Title: Bos taurus Plasminogen (PLG) [P06868]

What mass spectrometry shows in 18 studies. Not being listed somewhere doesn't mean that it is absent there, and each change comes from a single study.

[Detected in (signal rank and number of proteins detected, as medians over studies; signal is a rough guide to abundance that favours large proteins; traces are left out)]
  blood serum: rank 26 of 400 (1 study)
  blood plasma: rank 34 of 220 (2 studies, 32 to 36)
  milk (Bos mutus with Bos taurus): rank 52 of 410 (1 study)
  milk: rank 77 of 410 (1 study)
  vitreous humor: rank 150 of 1200 (1 study)
  cottage cheese (microbial community with Bos taurus): rank 190 of 700 (1 study)
  milk somatic cells: rank 280 of 1500 (1 study)
  yogurt (microbial community with Bos taurus): rank 190 of 580 (1 study)
  corpus luteum: rank 360 of 1700 (1 study)
  rumen epithelium: rank 520 of 3000 (1 study)
  anterior pituitary: rank 820 of 3800 (1 study)
  testis: rank 900 of 4400 (1 study)
  kidney: rank 1000 of 5200 (1 study)
  arcuate nucleus: rank 910 of 4300 (1 study)
  Brie cheese (microbial community with Bos taurus): rank 810 of 1400 (1 study)
  cumulus cells: rank 1300 of 2100 (1 study)
  submandibular gland: rank 1700 of 3100 (1 study)

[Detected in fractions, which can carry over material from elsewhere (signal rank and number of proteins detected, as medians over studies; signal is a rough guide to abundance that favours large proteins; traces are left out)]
  fetal bovine serum, small extracellular vesicles: rank 11 of 800 (1 study)
  endometrium, decellularized extracellular matrix: rank 130 of 1900 (1 study)
  ovarian medulla, decellularized extracellular matrix: rank 140 of 2200 (1 study)
  blood serum, filter-retained particles: rank 100 of 1100 (1 study)
  ovarian cortex, decellularized extracellular matrix: rank 210 of 1900 (1 study)
  oviduct, decellularized extracellular matrix: rank 270 of 2500 (1 study)

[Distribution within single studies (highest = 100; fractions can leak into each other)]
  ovarian medulla decellularized extracellular matrix 100, endometrium decellularized extracellular matrix 82, ovarian cortex decellularized extracellular matrix 56, oviduct decellularized extracellular matrix 40

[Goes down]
  estrous cycle day 8-12 vs day 5-7, in corpus luteum of German Fleckvieh dairy cows: 2.6-fold (n=8)

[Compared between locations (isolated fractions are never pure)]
  endometrium vs oviduct, in Bos taurus decellularized extracellular matrix: 2.1-fold higher (n=10)
  ovarian cortex vs ovarian medulla, in Bos taurus decellularized extracellular matrix: 1.8-fold lower (n=10)